Danio rerio Serine/threonine-protein phosphatase 4 catalytic subunit B (ppp4cb)

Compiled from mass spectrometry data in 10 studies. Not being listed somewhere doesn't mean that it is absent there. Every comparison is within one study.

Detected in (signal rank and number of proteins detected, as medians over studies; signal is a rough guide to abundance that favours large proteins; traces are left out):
retina [rank 500 of 1300 (1 study)]
PAC2 cells [rank 1300 of 6400 (1 study)]
embryo [rank 1700 of 5700 (2 studies, 1000 to 2300)]
endothelial cells [rank 1100 of 2000 (1 study)]
sperm [rank 1900 of 4700 (1 study)]
liver [rank 2700 of 5200 (1 study)]
larva [rank 3100 of 6000 (1 study)]
atrium [rank 3000 of 5300 (1 study)]
larval trunk [rank 3300 of 5700 (1 study)]
ventricle [rank 3500 of 5000 (1 study)]